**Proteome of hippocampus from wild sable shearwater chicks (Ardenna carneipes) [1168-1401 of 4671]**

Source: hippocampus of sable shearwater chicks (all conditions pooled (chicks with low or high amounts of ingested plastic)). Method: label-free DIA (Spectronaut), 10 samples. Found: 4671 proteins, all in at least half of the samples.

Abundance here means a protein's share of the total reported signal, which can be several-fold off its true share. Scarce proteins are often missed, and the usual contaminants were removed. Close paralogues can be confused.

calcium-dependent secretion activator 1-like, partial (XP_009572194.1): 0.012%; Ciliary neurotrophic factor receptor subunit alpha, partial (KFV96755.1): 0.012%; hypothetical protein N327_11185, partial (KFV96112.1): 0.012%; clavesin-1 (XP_009574780.1): 0.012%; Serine/threonine-protein kinase PAK 1 (KFW11370.1): 0.012%; Catechol O-methyltransferase, partial (KFW09494.1): 0.012%; Early endosome antigen 1, partial (KFW07914.1): 0.012%; contactin-associated protein-like 5, partial (XP_009582783.1): 0.012%; prolyl endopeptidase-like, partial (XP_009586424.1): 0.012%; Adenylosuccinate synthetase isozyme 2, partial (KFW12329.1): 0.012%; Sickle tail protein, partial (KFW08986.1): 0.012%; LOW QUALITY PROTEIN: versican core protein-like, partial (XP_009583212.1): 0.012%; Sodium/calcium exchanger 1, partial (KFW10054.1): 0.012%; Charged multivesicular body protein 3, partial (KFW01521.1): 0.012%; LOW QUALITY PROTEIN: liprin-alpha-4 (XP_009584681.1): 0.012%; 26S proteasome non-ATPase regulatory subunit 7, partial (KFW07893.1): 0.012%; Epoxide hydrolase 1, partial (KFV95596.1): 0.012%; LOW QUALITY PROTEIN: protein tweety homolog 3-like, partial (XP_009572449.1): 0.011%; leucine--tRNA ligase, cytoplasmic-like (XP_009573410.1): 0.011%; Zinc-binding alcohol dehydrogenase domain-containing protein 2, partial (KFW02916.1): 0.011%; Hsc70-interacting protein, partial (KFV89557.1): 0.011%; alpha-adducin-like, partial (XP_009585225.1): 0.011%; dynein light chain 1, axonemal (XP_009570805.1): 0.011%; 26S proteasome non-ATPase regulatory subunit 12, partial (KFV90730.1): 0.011%; 1-acyl-sn-glycerol-3-phosphate acyltransferase gamma, partial (KFW06523.1): 0.011%.
Proteasome subunit beta type-3, partial (KFW09646.1): 0.011%; LOW QUALITY PROTEIN: monoacylglycerol lipase ABHD12 (XP_009572453.1): 0.011%; vesicle-trafficking protein SEC22b, partial (XP_009577226.1): 0.011%; Serine/threonine-protein kinase mTOR (KFW11182.1): 0.011%; Protein transport protein Sec61 subunit beta, partial (KFV92862.1): 0.011%; Microsomal glutathione S-transferase 3, partial (KFW06415.1): 0.011%; cadherin-13-like, partial (XP_009571242.1): 0.011%; cAMP-dependent protein kinase type I-beta regulatory subunit, partial (KFW01766.1): 0.011%; Calmodulin-regulated spectrin-associated protein 2, partial (KFV95569.1): 0.011%; Disks large 2, partial (KFW06269.1): 0.011%; DNA topoisomerase 1, partial (KFV98447.1): 0.011%; cAMP-dependent protein kinase type II-alpha regulatory subunit, partial (KFW11538.1): 0.011%; hypothetical protein N327_09090, partial (KFW09593.1): 0.011%; 1-acyl-sn-glycerol-3-phosphate acyltransferase epsilon, partial (KFW11345.1): 0.011%; Pleiotrophin, partial (KFW02155.1): 0.011%; serine/threonine-protein kinase MRCK beta, partial (XP_009571719.1): 0.011%; cyclin-dependent kinase-like 5, partial (XP_009584492.1): 0.011%; eukaryotic translation initiation factor 1A, Y-chromosomal, partial (XP_009578239.1): 0.011%; Multifunctional protein ADE2, partial (KFV89182.1): 0.011%; Adipocyte plasma membrane-associated protein, partial (KFW02091.1): 0.011%; S-formylglutathione hydrolase isoform X1 (XP_009577789.1): 0.011%; ubiquitin carboxyl-terminal hydrolase 8 isoform X1 (XP_009584936.1): 0.011%; ras-related protein Rab-6A-like isoform X2 (XP_009574030.1): 0.011%; Mitochondrial pyruvate carrier 2, partial (KFW05588.1): 0.011%; Sorting nexin-5, partial (KFV96920.1): 0.011%.
tyrosine-protein phosphatase non-receptor type 11, partial (XP_009581606.1): 0.011%; Ribose-phosphate pyrophosphokinase 1, partial (KFV93058.1): 0.011%; Lamin-A, partial (KFW01498.1): 0.011%; hypothetical protein N327_08600, partial (KFV92391.1): 0.011%; beta-1-syntrophin-like, partial (XP_009573732.1): 0.011%; Protein phosphatase 1 regulatory subunit 12A, partial (KFV99573.1): 0.011%; LOW QUALITY PROTEIN: protein SCAI-like, partial (XP_009581775.1): 0.011%; Charged multivesicular body protein 6, partial (KFV98217.1): 0.011%; Acyl-CoA-binding domain-containing protein 5, partial (KFV90913.1): 0.011%; methylcrotonoyl-CoA carboxylase subunit alpha, mitochondrial-like, partial (XP_009576886.1): 0.011%; WW domain-binding protein 2, partial (KFV97620.1): 0.011%; vacuolar protein sorting-associated protein 33B, partial (XP_009580743.1): 0.011%; hypothetical protein N327_06901, partial (KFW04375.1): 0.011%; elongation factor 1-delta isoform X1 (XP_009584494.1): 0.011%; hypothetical protein N327_01771, partial (KFW03018.1): 0.011%; Clathrin interactor 1, partial (KFW11204.1): 0.011%; nascent polypeptide-associated complex subunit alpha, partial (XP_009578525.1): 0.011%; Protein TANC2, partial (KFV97837.1): 0.011%; 6-phosphofructo-2-kinase/fructose-2,6-bisphosphatase 4, partial (KFV98188.1): 0.011%; Adenylate kinase isoenzyme 5, partial (KFV91943.1): 0.011%; Eukaryotic translation initiation factor 4E, partial (KFW00386.1): 0.011%; Importin-5, partial (KFV98366.1): 0.011%; sodium channel protein type 4 subunit alpha-like, partial (XP_009573430.1): 0.011%; putative ubiquitin carboxyl-terminal hydrolase FAF-X (KFW07319.1): 0.011%; Ras-related protein Rab-27B (KFV98166.1): 0.011%.
Ras-related protein M-Ras (KFW11817.1): 0.011%; sodium channel protein type 1 subunit alpha (XP_009578828.1): 0.011%; SH3 and multiple ankyrin repeat domains protein 2, partial (XP_009573960.1): 0.011%; Rab11 family-interacting protein 2 (KFW03896.1): 0.011%; Cytohesin-1, partial (KFW01542.1): 0.011%; NADP-dependent malic enzyme, partial (KFW12199.1): 0.011%; Cathepsin D, partial (KFV96518.1): 0.011%; glutaminase kidney isoform, mitochondrial-like, partial (XP_009576539.1): 0.011%; signal-induced proliferation-associated 1-like protein 1, partial (XP_009574745.1): 0.011%; hypothetical protein N327_07835, partial (KFW08942.1): 0.011%; sorting nexin-2 (XP_009575797.1): 0.011%; oxidation resistance protein 1-like isoform X1 (XP_009572969.1): 0.011%; cytoskeleton-associated protein 5-like, partial (XP_009571620.1): 0.011%; Ubiquitin-like domain-containing CTD phosphatase 1 (KFW07937.1): 0.011%; gamma-aminobutyric acid receptor-associated protein-like 2, partial (XP_009573760.1): 0.011%; paladin-like, partial (XP_009575016.1): 0.011%; COP9 signalosome complex subunit 7a, partial (KFV93205.1): 0.011%; nuclear protein localization protein 4 homolog, partial (XP_009571174.1): 0.011%; CLIP-associating protein 1 (XP_009583360.1): 0.011%; annexin A1 (XP_009577084.1): 0.011%; 28S ribosomal protein S31, mitochondrial (XP_009575864.1): 0.011%; LOW QUALITY PROTEIN: TOM1-like protein 2 (XP_009572985.1): 0.011%; hypothetical protein N327_09999, partial (KFV91024.1): 0.011%; LOW QUALITY PROTEIN: phosphofurin acidic cluster sorting protein 1-like, partial (XP_009584780.1): 0.011%; Guanylate cyclase soluble subunit alpha-3 (KFV94305.1): 0.011%.
rho GTPase-activating protein 32-like, partial (XP_009574865.1): 0.011%; Dolichol-phosphate mannosyltransferase, partial (KFV93128.1): 0.011%; hypothetical protein N327_04362, partial (KFV99499.1): 0.011%; LDLR chaperone MESD, partial (KFV91012.1): 0.011%; leucine--tRNA ligase, cytoplasmic, partial (XP_009585611.1): 0.011%; DNA mismatch repair protein Msh6, partial (KFV98003.1): 0.011%; AP-3 complex subunit mu-2 (KFW05546.1): 0.011%; Serine/threonine-protein phosphatase 2A 56 kDa regulatory subunit delta isoform, partial (KFV92473.1): 0.011%; Dolichyl-diphosphooligosaccharide--protein glycosyltransferase subunit STT3B, partial (KFW07433.1): 0.011%; WAS protein family 1 (KFW02434.1): 0.011%; Hippocalcin-like 1 (KFV99145.1): 0.011%; Mesencephalic astrocyte-derived neurotrophic factor, partial (KFV94910.1): 0.01%; LOW QUALITY PROTEIN: PC4 and SFRS1-interacting protein (XP_009585204.1): 0.01%; Methionine adenosyltransferase 2 subunit beta, partial (KFW01836.1): 0.01%; mitochondrial fission factor isoform X2 (XP_009573774.1): 0.01%; 39S ribosomal protein L9, mitochondrial, partial (XP_009573193.1): 0.01%; LOW QUALITY PROTEIN: kinesin-like protein KIF1A (XP_009575369.1): 0.01%; Small nuclear ribonucleoprotein-associated protein B', partial (KFV90464.1): 0.01%; armadillo repeat protein deleted in velo-cardio-facial syndrome-like (XP_009583365.1): 0.01%; calcium-binding mitochondrial carrier protein SCaMC-2 isoform X1 (XP_009576739.1): 0.01%; vacuolar protein sorting-associated protein 13A-like, partial (XP_009572779.1): 0.01%; Vacuolar protein sorting-associated protein 45, partial (KFW10996.1): 0.01%; Phosphatidylinositol 3,4,5-trisphosphate 3-phosphatase and dual-specificity protein phosphatase PTEN, partial (KFW10169.1): 0.01%; Transcription factor CP2, partial (KFW12419.1): 0.01%; LOW QUALITY PROTEIN: putative pre-mRNA-splicing factor ATP-dependent RNA helicase DHX15 (XP_009574312.1): 0.01%.
60S ribosomal protein L19, partial (KFW02801.1): 0.01%; Glutamine--fructose-6-phosphate aminotransferase (KFV96420.1): 0.01%; Solute carrier family 2, facilitated glucose transporter member 1, partial (KFW08013.1): 0.01%; leukotriene A-4 hydrolase, partial (XP_009583372.1): 0.01%; LOW QUALITY PROTEIN: phosphatidylinositol 4-phosphate 5-kinase type-1 alpha (XP_009573125.1): 0.01%; serine/threonine-protein kinase PAK 3 isoform X3 (XP_009578826.1): 0.01%; exocyst complex component 7, partial (XP_009575398.1): 0.01%; thioredoxin reductase 1, cytoplasmic-like (XP_009584515.1): 0.01%; Gamma-aminobutyric acid receptor subunit alpha-2, partial (KFV99478.1): 0.01%; protein numb homolog, partial (XP_009579143.1): 0.01%; Disks large-associated protein 2, partial (KFW02587.1): 0.01%; dedicator of cytokinesis protein 7, partial (XP_009578978.1): 0.01%; protein EFR3 homolog B, partial (XP_009581453.1): 0.01%; Cell division cycle 5-like, partial (KFW08137.1): 0.01%; V-type proton ATPase subunit C 2, partial (KFV98778.1): 0.01%; probable ATP-dependent RNA helicase DDX17, partial (XP_009584901.1): 0.01%; CLIP-associating protein 1-like, partial (XP_009580463.1): 0.01%; casein kinase I isoform alpha isoform X2 (XP_009582007.1): 0.01%; Talin-2, partial (KFW11022.1): 0.01%; WD repeat-containing protein 44 (XP_009582435.1): 0.01%; bifunctional glutamate/proline--tRNA ligase (XP_009572311.1): 0.01%; Sodium/calcium exchanger 3 (KFW00359.1): 0.01%; LisH domain and HEAT repeat-containing protein KIAA1468, partial (KFV99120.1): 0.01%; regulating synaptic membrane exocytosis protein 1-like, partial (XP_009573445.1): 0.01%; mRNA cap guanine-N7 methyltransferase, partial (KFV98352.1): 0.01%.
1-phosphatidylinositol 4,5-bisphosphate phosphodiesterase delta-1, partial (KFW04312.1): 0.01%; coatomer subunit beta', partial (XP_009570605.1): 0.01%; Calcium-dependent secretion activator 1, partial (KFW03690.1): 0.01%; proteasomal ubiquitin receptor ADRM1 isoform X1 (XP_009577786.1): 0.01%; Ras-related protein Rap-2c, partial (KFV89354.1): 0.01%; vinculin, partial (XP_009570761.1): 0.01%; UDP-N-acetylglucosamine--peptide N-acetylglucosaminyltransferase 110 kDa subunit (XP_009580737.1): 0.01%; Alkyldihydroxyacetonephosphate synthase, peroxisomal, partial (KFW09741.1): 0.01%; exocyst complex component 3 (XP_009570493.1): 0.01%; 26S proteasome non-ATPase regulatory subunit 4, partial (XP_009581232.1): 0.01%; protein NDRG1 (XP_009584407.1): 0.01%; GTPase-activating protein and VPS9 domain-containing protein 1 (KFW02062.1): 0.01%; Gamma-aminobutyric acid receptor subunit beta-3, partial (KFV94485.1): 0.01%; DCC-interacting protein 13-alpha, partial (KFV93905.1): 0.01%; coatomer subunit beta, partial (XP_009581243.1): 0.01%; Spermatogenesis-defective protein 39, partial (KFW12088.1): 0.01%; Vacuolar protein sorting-associated protein 26B, partial (KFV93133.1): 0.01%; E3 ubiquitin-protein ligase NEDD4-like, partial (KFW07440.1): 0.01%; NADP-dependent malic enzyme, partial (KFV91930.1): 0.01%; hypothetical protein N327_03134, partial (KFV92184.1): 0.01%; Protein-L-isoaspartate(D-aspartate) O-methyltransferase, partial (KFW11474.1): 0.01%; Serine/threonine-protein kinase PAK 2 (KFW12424.1): 0.0099%; electron transfer flavoprotein-ubiquinone oxidoreductase, mitochondrial, partial (XP_009585487.1): 0.0099%; Protein transport protein Sec24C, partial (KFW05541.1): 0.0099%; Gamma-aminobutyric acid receptor subunit alpha-1 (KFW02171.1): 0.0099%.
serine/threonine-protein phosphatase 2A 56 kDa regulatory subunit delta isoform-like (XP_009579164.1): 0.0099%; Ras GTPase-activating-like IQGAP1, partial (KFW09011.1): 0.0099%; leucine-rich PPR motif-containing protein, mitochondrial-like (XP_009586542.1): 0.0099%; LOW QUALITY PROTEIN: rho-related GTP-binding protein RhoB-like (XP_009572777.1): 0.0099%; septin-4, partial (XP_009576796.1): 0.0099%; cell adhesion molecule 1, partial (XP_009579923.1): 0.0099%; LOW QUALITY PROTEIN: threonine synthase-like 1 (XP_009570342.1): 0.0099%; RNA-binding protein 8A, partial (XP_009573731.1): 0.0099%; PDZ domain-containing protein GIPC1, partial (KFW01378.1): 0.0099%; Calcyclin-binding protein, partial (KFV99057.1): 0.0098%; hypothetical protein N327_05341, partial (KFV96023.1): 0.0098%; Prefoldin subunit 3, partial (KFV96850.1): 0.0098%; Aspartoacylase (KFV97275.1): 0.0098%; Coiled-coil domain-containing protein 47 (KFV91292.1): 0.0098%; Peptidyl-prolyl cis-trans isomerase C, partial (KFV95587.1): 0.0098%; talin-1, partial (XP_009573474.1): 0.0098%; hypothetical protein N327_00508, partial (KFV95745.1): 0.0098%; LOW QUALITY PROTEIN: cullin-associated NEDD8-dissociated protein 2 (XP_009583501.1): 0.0098%; roundabout homolog 2-like, partial (XP_009582335.1): 0.0097%; LOW QUALITY PROTEIN: cytoglobin-like, partial (XP_009578997.1): 0.0097%; Rho guanine nucleotide exchange factor 7, partial (KFW04573.1): 0.0097%; Nuclear migration protein nudC, partial (KFW12261.1): 0.0097%; guanine nucleotide-binding protein G(i) subunit alpha-2, partial (XP_009570959.1): 0.0097%; saccharopine dehydrogenase-like oxidoreductase, partial (XP_009581959.1): 0.0097%; signal peptidase complex subunit 1 (XP_009585271.1): 0.0097%.
ras-specific guanine nucleotide-releasing factor 1-like, partial (XP_009582533.1): 0.0097%; Regulating synaptic membrane exocytosis protein 1, partial (KFV91556.1): 0.0097%; 40S ribosomal protein S27-like, partial (KFV95889.1): 0.0096%; hypothetical protein N327_01288 (KFW04230.1): 0.0096%; pyrroline-5-carboxylate reductase 1, mitochondrial (XP_009582539.1): 0.0096%; Axin interactor, dorsalization-associated protein, partial (KFV91674.1): 0.0096%; LOW QUALITY PROTEIN: neuron navigator 1, partial (XP_009579357.1): 0.0096%; 3-phosphoinositide-dependent protein kinase 1 (XP_009584281.1): 0.0096%; Eukaryotic translation initiation factor 3 subunit I, partial (KFW07927.1): 0.0096%; Homer protein 1, partial (KFW00611.1): 0.0096%; LOW QUALITY PROTEIN: heterogeneous nuclear ribonucleoprotein U-like protein 2, partial (XP_009574170.1): 0.0096%; putative phospholipid-transporting ATPase IIA, partial (KFV94243.1): 0.0096%; zinc finger ZZ-type and EF-hand domain-containing protein 1, partial (XP_009577975.1): 0.0096%; Serine/arginine repetitive matrix protein 1, partial (KFV97155.1): 0.0095%; proteasome subunit alpha type-3-like, partial (XP_009571934.1): 0.0095%; hypothetical protein N327_11305, partial (KFW07285.1): 0.0095%; Dynamin-binding protein, partial (KFW02955.1): 0.0095%; ER membrane protein complex subunit 2, partial (KFV91375.1): 0.0095%; Small nuclear ribonucleoprotein Sm D1, partial (KFV92297.1): 0.0095%; ATP-binding cassette sub-family D member 3, partial (KFV92199.1): 0.0095%; diacylglycerol kinase beta, partial (XP_009572844.1): 0.0095%; adenylate cyclase type 2-like, partial (XP_009583738.1): 0.0095%; MAP/microtubule affinity-regulating kinase 3, partial (KFW10630.1): 0.0095%; Acyl-coenzyme A thioesterase 13, partial (KFW04556.1): 0.0095%; T-complex protein 1 subunit theta, partial (KFW03918.1): 0.0095%.
ubiquinone biosynthesis monooxygenase COQ6, partial (XP_009583127.1): 0.0095%; Oxysterol-binding protein-related protein 1, partial (KFV92287.1): 0.0094%; Neural cell adhesion molecule L1-like, partial (KFV96339.1): 0.0094%; 28S ribosomal protein S34, mitochondrial, partial (XP_009584232.1): 0.0094%; MAP kinase-activating death domain protein (XP_009576961.1): 0.0094%; Leucine carboxyl methyltransferase 1, partial (KFW09572.1): 0.0094%; LOW QUALITY PROTEIN: ras GTPase-activating protein-binding protein 1 (XP_009572542.1): 0.0094%; wiskott-Aldrich syndrome protein family member 3-like, partial (XP_009573609.1): 0.0094%; LOW QUALITY PROTEIN: 1-phosphatidylinositol 4,5-bisphosphate phosphodiesterase eta-2 (XP_009573292.1): 0.0093%.